**Rattus norvegicus Edem1 alpha-1,2-Mannosidase [D3ZJE0]**

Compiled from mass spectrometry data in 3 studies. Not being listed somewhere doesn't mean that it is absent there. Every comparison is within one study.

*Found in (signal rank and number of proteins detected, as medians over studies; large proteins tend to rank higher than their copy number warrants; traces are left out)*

prostate — no. 2400 of 3900 (1 study)
NR8383 cells — no. 3400 of 6000 (1 study)
INS-1E cells — no. 6900 of 10000 (1 study)

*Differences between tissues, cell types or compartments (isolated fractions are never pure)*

membrane fraction vs total lysate [Rattus norvegicus INS-1E cells]: 2x higher (n=3)